cdh1, Cadherin-1 in Danio rerio [Q90Z37]

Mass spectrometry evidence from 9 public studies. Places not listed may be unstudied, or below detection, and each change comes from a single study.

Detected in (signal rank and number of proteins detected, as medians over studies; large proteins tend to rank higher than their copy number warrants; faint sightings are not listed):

* embryo — rank 1200 of 7700 (1 study)
* PAC2 cells — rank 1400 of 6400 (1 study)
* larva — rank 1100 of 3500 (2 studies, 400 to 1700)
* sperm — rank 1200 of 4700 (1 study)
* gastrointestinal tract — rank 780 of 1700 (1 study)
* liver — rank 1400 of 5200 (1 study)
* larval trunk — rank 1800 of 5700 (1 study)
* atrium — rank 3400 of 5300 (1 study)

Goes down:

* day 14 (stationary phase) vs day 8 (exponential phase) — zebrafish PAC2 embryonic cell line cultured cells — 2.2× (n=4)
* day 28 (late stationary phase) vs day 4 (early exponential phase) — zebrafish PAC2 embryonic cell line cultured cells — 4.8× (n=3)
* day 18 (early stationary phase) vs day 7 (mid-exponential phase) — zebrafish PAC2 embryonic cell line cultured cells — 3.8× (n=3)

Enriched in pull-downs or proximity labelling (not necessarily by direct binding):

* AHA-labeled (4 mM, 48 h) vs unlabeled control — BONCAT (DBCO-agarose click) pull-downs from whole zebrafish larvae — quantified only in AHA 48 h (n=3)